== Equus caballus PPP2R5C Serine/threonine-protein phosphatase 2A 56 kDa regulatory subunit ==

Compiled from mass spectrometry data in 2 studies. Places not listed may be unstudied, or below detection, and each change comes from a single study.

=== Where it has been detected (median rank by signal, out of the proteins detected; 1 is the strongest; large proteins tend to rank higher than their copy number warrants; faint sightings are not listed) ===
- myofibroblasts  #2200 of 3200 (1 study)
- deep digital flexor tendon  #2600 of 3900 (1 study)
- superficial digital flexor tendon  #2900 of 4600 (1 study)